ProRS-m Probable proline--tRNA ligase, mitochondrial, Drosophila melanogaster

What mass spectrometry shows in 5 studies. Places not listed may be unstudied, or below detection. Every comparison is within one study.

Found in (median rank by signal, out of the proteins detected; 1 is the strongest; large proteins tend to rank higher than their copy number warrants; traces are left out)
- S2R+ cells; #2400 of 4200 (1 study)
- prepupa; #4100 of 6900 (1 study)
- testis; #3900 of 5700 (1 study)

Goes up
- P. entomophila infection (16 h) vs uninfected, in dissected guts of adult female Drosophila melanogaster: 3x (n=5)

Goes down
- salm knockdown vs wild type, in indirect flight muscles of adult Drosophila melanogaster: 2x (n=2)